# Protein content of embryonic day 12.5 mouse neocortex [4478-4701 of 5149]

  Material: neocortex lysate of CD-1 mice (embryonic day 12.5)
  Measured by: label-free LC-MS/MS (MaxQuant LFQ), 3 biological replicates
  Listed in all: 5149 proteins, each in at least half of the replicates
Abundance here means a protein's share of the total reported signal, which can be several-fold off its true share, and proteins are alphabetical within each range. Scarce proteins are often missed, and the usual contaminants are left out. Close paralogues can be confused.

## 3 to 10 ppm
UPF0688 protein C1orf174 homolog (A430005L14Rik) [Q80WR5]; L-aminoadipate-semialdehyde dehydrogenase-phosphopantetheinyl transferase (Aasdhppt) [Q9CQF6]; Broad substrate specificity ATP-binding cassette transporter ABCG2 (Abcg2) [Q7TMS5]; Alpha/beta hydrolase domain-containing protein 17B (Abhd17b) [Q7M759]; Protein Abitram (Abitram) [Q80ZQ9]; Tyrosine-protein kinase ABL2 (Abl2) [Q4JIM5]; Actin-binding LIM protein 1 (Ablim1) [Q8K4G5]; Short/branched chain specific acyl-CoA dehydrogenase, mitochondrial (Acadsb) [Q9DBL1]; Arf-GAP with coiled-coil, ANK repeat and PH domain-containing protein 2 (Acap2) [Q6ZQK5]; Arf-GAP with coiled-coil, ANK repeat and PH domain-containing protein (Acap3) [Q6NXL5]; Peroxisomal acyl-coenzyme A oxidase 3 (Acox3) [Q9EPL9]; Lysophosphatidic acid phosphatase type 6 (Acp6) [Q8BP40]; Long-chain-fatty-acid--CoA ligase 4 (Acsl4) [Q9QUJ7]; A-kinase anchor protein 10, mitochondrial (Akap10) [O88845]; Aldehyde dehydrogenase X, mitochondrial (Aldh1b1) [Q9CZS1]; Mitochondrial 10-formyltetrahydrofolate dehydrogenase (Aldh1l2) [Q8K009]; Aprataxin and PNK-like factor (Aplf) [Q9D842]; ADP-ribosylation factor-related protein 1 (Arfrp1) [Q8BXL7]; Rho GTPase-activating protein 33 (Arhgap33) [Q80YF9]; ADP-ribosylation factor-like protein 6-interacting protein 1 (Arl6ip1) [Q9JKW0]; Astrotactin-1 (Astn1) [Q61137]; Calcium-transporting ATPase type 2C member 1 (Atp2c1) [Q80XR2]; ATP synthase F(0) complex subunit k, mitochondrial (Atp5mk) [Q78IK2]; Phospholipid-transporting ATPase (Atp9a) [A2AQC3]; Protein BANP (Banp) [Q8VBU8]; Bromodomain adjacent to zinc finger domain protein 2B (Baz2b) [A2AUY4]; B-cell lymphoma/leukemia 10 (Bcl10) [Q9Z0H7].
Serine hydrolase BPHL (Bphl) [Q8R164]; Transcription factor IIIB 90 kDa subunit (Brf1) [Q8CFK2]; Voltage-dependent L-type calcium channel subunit beta-1 (Cacnb1) [Q8R3Z5]; Cell adhesion molecule 3 (Cadm3) [Q99N28]; Calcium-binding and coiled-coil domain-containing protein 1 (Calcoco1) [Q8CGU1]; Calcium/calmodulin-dependent protein kinase type 1D (Camk1d) [Q8BW96]; E3 ubiquitin-protein ligase Hakai (Cbll1) [Q9JIY2]; 3-oxoacyl-[acyl-carrier-protein] reductase (Cbr4) [Q91VT4]; Coiled-coil and C2 domain-containing protein 1B (Cc2d1b) [Q8BRN9]; Coiled-coil domain-containing protein 167 (Ccdc167) [Q9D162]; Coiled-coil domain-containing protein 86 (Ccdc86) [Q9JJ89]; Cyclin-C (Ccnc) [Q62447]; Cyclin-H (Ccnh) [Q61458]; Cyclin-L1 (Ccnl1) [Q52KE7]; Cyclin-Y-like protein 1 (Ccnyl1) [D3YUJ3]; Serine/threonine-protein kinase MRCK alpha (Cdc42bpa) [Q3UU96]; Threonylcarbamoyladenosine tRNA methylthiotransferase (Cdkal1) [Q91WE6]; Cerebellar degeneration-related protein 2-like (Cdr2l) [A2A6T1]; Phosphatidate cytidylyltransferase 2 (Cds2) [Q99L43]; Centrosomal protein of 170 kDa protein B (Cep170b) [Q80U49]; Centrosomal protein 43 (Cep43) [Q66JX5]; Charged multivesicular body protein 6 (Chmp6) [P0C0A3]; Chromosome transmission fidelity protein 8 homolog (Chtf8) [P0CG15]; Inhibitor of nuclear factor kappa-B kinase subunit alpha (Chuk) [Q60680]; Protein CMSS1 (Cmss1) [Q9CZT6]; Centrobin (Cntrob) [Q8CB62]; Cytochrome c oxidase assembly factor 6 homolog (Coa6) [Q8BGD8].
Collagen alpha-2(I) chain (Col1a2) [Q01149]; Collagen alpha-1(VI) chain (Col6a1) [Q04857]; Collectin-12 (Colec12) [Q8K4Q8]; COMM domain-containing protein 1 (Commd1) [Q8K4M5]; Cystatin-C (Cst3) [P21460]; Beta-catenin-interacting protein 1 (Ctnnbip1) [Q9JJN6]; Cytohesin-3 (Cyth3) [O08967]; Disheveled-associated activator of morphogenesis 1 (Daam1) [Q8BPM0]; Decorin (Dcn) [P28654]; Probable ATP-dependent RNA helicase DDX59 (Ddx59) [Q9DBN9]; Diacylglycerol kinase zeta (Dgkz) [Q80UP3]; Deoxyhypusine synthase (Dhps) [Q3TXU5]; Dehydrogenase/reductase SDR family member 13 (Dhrs13) [Q5SS80]; DIS3-like exonuclease 1 (Dis3l) [Q8C0S1]; DnaJ homolog subfamily A member 3, mitochondrial (Dnaja3) [Q99M87]; DnaJ homolog subfamily B member 4 (Dnajb4) [Q9D832]; Dynein axonemal light chain 1 (Dnal1) [Q05A62]; Protein DOP1B (Dop1b) [Q3UHQ6]; Sister chromatid cohesion protein DCC1 (DSCC1) [Q14AI0]; Eukaryotic translation initiation factor 4E-binding protein 2 (Eif4ebp2) [P70445]; Gamma-enolase (Eno2) [P17183]; Bis(5'-adenosyl)-triphosphatase enpp4 (Enpp4) [Q8BTJ4]; DNA repair endonuclease XPF (Ercc4) [Q9QZD4]; Splicing factor ESS-2 homolog (Ess2) [O70279]; 40-kDa huntingtin-associated protein (F8a1) [Q00558]; Constitutive coactivator of peroxisome proliferator-activated receptor gamma (Fam120b) [Q6RI63]; Forkhead box protein O6 (Foxo6) [Q70KY4].
Frizzled-3 (Fzd3) [Q61086]; Gamma-aminobutyric acid type B receptor subunit 1 (Gabbr1) [Q9WV18]; Guanidinoacetate N-methyltransferase (Gamt) [O35969]; Glycine amidinotransferase, mitochondrial (Gatm) [Q9D964]; Ribosome-releasing factor 2, mitochondrial (Gfm2) [Q8R2Q4]; ADP-ribosylation factor-binding protein GGA2 (Gga2) [Q6P5E6]; Ganglioside GM2 activator (Gm2a) [Q60648]; Bifunctional UDP-N-acetylglucosamine 2-epimerase/N-acetylmannosamine kinase (Gne) [Q91WG8]; Guanylate cyclase soluble subunit alpha-1 (Gucy1a1) [Q9ERL9]; HAUS augmin-like complex subunit 1 (Haus1) [Q8BHX1]; HAUS augmin-like complex subunit 4 (Haus4) [Q8BFT2]; HAUS augmin-like complex subunit 5 (Haus5) [Q9D786]; HEAT repeat-containing protein 5A (Heatr5a) [Q5PRF0]; Probable helicase with zinc finger domain (Helz) [Q6DFV5]; Hyaluronan mediated motility receptor (Hmmr) [Q00547]; Heat shock-related 70 kDa protein 2 (Hspa2) [P17156]; Hyccin (Hycc1) [Q6P9N1]; Intraflagellar transport protein 20 homolog (Ift20) [Q61025]; Ig gamma-1 chain C region secreted form (Ighg1) [P01868]; IgLON family member 5 (Iglon5) [Q8HW98]; Inverted formin-2 (Inf2) [Q0GNC1]; T-cell immunomodulatory protein (Itfg1) [Q99KW9]; Integrin alpha-5 (Itga5) [P11688]; Lysine-specific demethylase 6A (Kdm6a) [O70546]; UPF0606 protein KIAA1549 (Kiaa1549) [Q68FD9]; Kinesin-like protein KIF7 (Kif7) [B7ZNG0]; Kelch domain-containing protein 4 (Klhdc4) [Q921I2].
Protein KTI12 homolog (Kti12) [Q9D1R2]; VIP36-like protein (Lman2l) [P59481]; Leucine-rich repeat-containing protein 41 (Lrrc41) [Q8K1C9]; Microtubule-associated protein 6 (Map6) [Q7TSJ2]; NADP-dependent malic enzyme (Me1) [P06801]; MTOR-associated protein MEAK7 (Meak7) [Q8K0P3]; Mediator of RNA polymerase II transcription subunit 13-like (Med13l) [Q6JPI3]; Myocyte-specific enhancer factor 2C (Mef2c) [Q8CFN5]; Multiple inositol polyphosphate phosphatase 1 (Minpp1) [Q9Z2L6]; Myeloid leukemia factor 2 (Mlf2) [Q99KX1]; Protein MMS22-like (Mms22l) [B1AUR6]; Transcriptional activator MN1 (Mn1) [D3YWE6]; Max-binding protein MNT (Mnt) [O08789]; M-phase phosphoprotein 6 (Mphosph6) [Q9D1Q1]; C-type mannose receptor 2 (Mrc2) [Q64449]; Large ribosomal subunit protein mL50 (Mrpl50) [Q8VDT9]; Small ribosomal subunit protein uS7m (Mrps7) [Q80X85]; Unconventional myosin-IXa (Myo9a) [Q8C170]; Unconventional myosin-IXb (Myo9b) [Q9QY06]; N-alpha-acetyltransferase 20 (Naa20) [P61600]; Nuclear prelamin A recognition factor (Narf) [Q9CYQ7]; Nuclear receptor coactivator 6 (Ncoa6) [Q9JL19]; Neurofilament light polypeptide (Nefl) [P08551]; Neurofilament medium polypeptide (Nefm) [P08553]; Merlin (Nf2) [P46662]; Neuroguidin (Ngdn) [Q9DB96]; Nucleolar complex protein 3 homolog (Noc3l) [Q8VI84].
Nucleolar protein 8 (Nol8) [Q3UHX0]; Carboxyl-terminal PDZ ligand of neuronal nitric oxide synthase protein (Nos1ap) [Q9D3A8]; RNA-binding protein Nova-1 (Nova1) [Q9JKN6]; COUP transcription factor 2 (Nr2f2) [P43135]; Nuclear exosome regulator NRDE2 (Nrde2) [Q80XC6]; Non-structural maintenance of chromosomes element 3 homolog (Nsmce3) [Q9CPR8]; NT-3 growth factor receptor (Ntrk3) [Q6VNS1]; ADP-ribose pyrophosphatase, mitochondrial (Nudt9) [Q8BVU5]; Pantothenate kinase 3 (Pank3) [Q8R2W9]; PAX-interacting protein 1 (Paxip1) [Q6NZQ4]; Protocadherin 1 (Pcdh1) [Q8CFX3]; 3',5'-cyclic-AMP phosphodiesterase 4D (Pde4d) [Q01063]; p53 and DNA damage-regulated protein 1 (Pdrg1) [P59048]; Pyridoxal phosphate phosphatase PHOSPHO2 (Phospho2) [Q9D9M5]; PRKCA-binding protein (Pick1) [Q62083]; Phosphatidylinositol-4-phosphate 3-kinase catalytic subunit type 2 beta (Pik3c2b) [E9QAN8]; Membrane-associated phosphatidylinositol transfer protein 2 (Pitpnm2) [Q6ZPQ6]; Phospholipid phosphatase-related protein type 3 (Plppr3) [Q7TPB0]; Protein PML (Pml) [Q60953]; Pyridoxine-5'-phosphate oxidase (Pnpo) [Q91XF0]; Protoporphyrinogen oxidase (Ppox) [P51175]; PH and SEC7 domain-containing protein 2 (Psd2) [Q6P1I6]; Phosphatidylserine synthase 2 (Ptdss2) [Q9Z1X2]; Prostacyclin synthase (Ptgis) [O35074]; Pseudouridylate synthase PUS7L (Pus7l) [Q8CE46]; Ras-related protein Rab-28 (Rab28) [Q99KL7]; Ras-related protein Rab-33B (Rab33b) [O35963].
Receptor expression-enhancing protein (Reep5) [G3X8R0]; Rapamycin-insensitive companion of mTOR (Rictor) [Q6QI06]; Beta-citrylglutamate synthase B (Rimklb) [Q80WS1]; RAD50-interacting protein 1 (Rint1) [Q8BZ36]; Serine/threonine-protein kinase RIO1 (Riok1) [Q922Q2]; E3 ubiquitin-protein ligase RNF187 (Rnf187) [Q8BFX1]; E3 ubiquitin-protein ligase RNF25 (Rnf25) [Q9QZR0]; X-linked retinitis pigmentosa GTPase regulator (Rpgr) [Q9R0X5]; CAAX box 1 homolog A (Human) (Rtl8b) [Q9D1F0]; RUN and FYVE domain-containing protein 1 (Rufy1) [Q8BIJ7]; SANT and BTB domain regulator of class switch recombination (Sanbr) [Q68FF0]; Histone-lysine N-methyltransferase SETD7 (Setd7) [Q8VHL1]; Seizure 6-like protein 2 (Sez6l2) [Q4V9Z5]; Endophilin-A3 (Sh3gl3) [Q62421]; Probable RNA polymerase II nuclear localization protein SLC7A6OS (Slc7a6os) [Q7TPE5]; Sodium/hydrogen exchanger 8 (Slc9a8) [Q8R4D1]; Nonsense-mediated mRNA decay factor SMG9 (Smg9) [Q9DB90]; Sorting nexin-16 (Snx16) [Q8C080]; Sorting nexin-18 (Snx18) [Q91ZR2]; Sorting nexin-8 (Snx8) [Q8CFD4]; Calcium-responsive transactivator (Ss18l1) [Q8BW22]; Protein phosphatase Slingshot homolog 1 (Ssh1) [Q76I79]; Serine/threonine-protein kinase STK11 (Stk11) [Q9WTK7]; ATP-dependent RNA helicase SUPV3L1, mitochondrial (Supv3l1) [Q80YD1]; Protein TASOR (Tasor) [Q69ZR9]; TBC1 domain family member 5 (Tbc1d5) [Q80XQ2]; T-complex protein 11-like protein 1 (Tcp11l1) [Q8BTG3].
Tectonin beta-propeller repeat-containing protein 1 (Tecpr1) [Q80VP0]; CST complex subunit TEN1 (Ten1) [Q9D7K2]; Transforming growth factor-beta receptor-associated protein 1 (Tgfbrap1) [Q3UR70]; Rho guanine nucleotide exchange factor TIAM2 (Tiam2) [Q6ZPF3]; Mitochondrial import inner membrane translocase subunit Tim10 B (Timm10b) [Q9WV96]; Protein kish-A (Tmem167a) [Q9CR64]; Thymosin beta 15b like (Tmsb15l) [Q8C0W0]; Trafficking protein particle complex subunit 13 (Trappc13) [Q3TIR1]; TP53-regulated inhibitor of apoptosis 1 (Triap1) [Q9D8Z2]; Tripartite motif-containing protein 46 (Trim46) [Q7TNM2]; E3 ubiquitin-protein ligase TRIM9 (Trim9) [Q8C7M3]; Tetraspanin-13 (Tspan13) [Q9D8C2]; Tetraspanin-14 (Tspan14) [Q8QZY6]; Testis-specific Y-encoded-like protein 4 (Tspyl4) [Q8VD63]; Tetratricopeptide repeat protein 33 (Ttc33) [Q9D6K7]; Gamma-tubulin complex component 6 (Tubgcp6) [G5E8P0]; Gamma-taxilin (Txlng) [Q8BHN1]; Ufm1-specific protease 1 (Ufsp1) [Q9CZP0]; Ubiquitin carboxyl-terminal hydrolase 25 (Usp25) [P57080]; Ubiquitin carboxyl-terminal hydrolase 38 (Usp38) [Q8BW70]; Vesicle-associated membrane protein 3 (Vamp3) [P63024]; Vacuolar protein sorting-associated protein 8 homolog (Vps8) [Q0P5W1]; WASH complex subunit 1 (Washc1) [Q8VDD8]; WASH complex subunit 3 (Washc3) [Q9CR27]; WW domain-binding protein 4 (Wbp4) [Q61048]; WD repeat-containing protein 41 (Wdr41) [Q3UDP0]; Telomerase Cajal body protein 1 (Wrap53) [Q8VC51].
Tyrosine--tRNA ligase, mitochondrial (Yars2) [Q8BYL4]; Splicing factor YJU2 (Yju2) [Q9D6J3]; Palmitoyltransferase ZDHHC17 (Zdhhc17) [Q80TN5]; Zinc finger protein 57 (Zfp57) [Q8C6P8]; Zinc finger protein with KRAB and SCAN domains 3 (Zkscan3) [Q91VW9]; Zinc finger protein 281 (Znf281) [Q99LI5]; Zinc finger protein 385A (Znf385a) [Q8VD12]; Zinc finger protein 687 (Znf687) [Q9D2D7].